**TRA2B (Transformer-2 protein homolog beta) in Bos taurus**

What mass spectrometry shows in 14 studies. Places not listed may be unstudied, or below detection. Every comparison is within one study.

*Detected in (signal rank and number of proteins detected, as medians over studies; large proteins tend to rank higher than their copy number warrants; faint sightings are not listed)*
  myoblasts  no. 130 of 4800 (1 study)
  cumulus cells  no. 280 of 2100 (1 study)
  soft palate epithelial cells (Bos taurus with Foot-and-mouth disease virus)  no. 340 of 2400 (1 study)
  anterior pituitary  no. 630 of 3800 (1 study)
  granulosa cells  no. 820 of 4100 (1 study)
  endometrial epithelial cells  no. 760 of 1700 (1 study)
  blastocyst  no. 940 of 2200 (2 studies, 880 to 990)
  testis  no. 1500 of 4400 (1 study)
  corpus luteum  no. 990 of 1700 (1 study)
  kidney  no. 2400 of 5200 (1 study)
  arcuate nucleus  no. 2200 of 4300 (1 study)
  rumen epithelium  no. 2000 of 3000 (1 study)

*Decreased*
  primary bovine myoblast lines derived from skeletal muscle and expanded in culture | conventional differentiation medium vs undifferentiated myoblasts in myoblast medium | 1.5-fold (n=2)

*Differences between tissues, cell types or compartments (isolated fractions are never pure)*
  Bos taurus decellularized extracellular matrix | endometrium vs oviduct | 2.4-fold higher (n=10)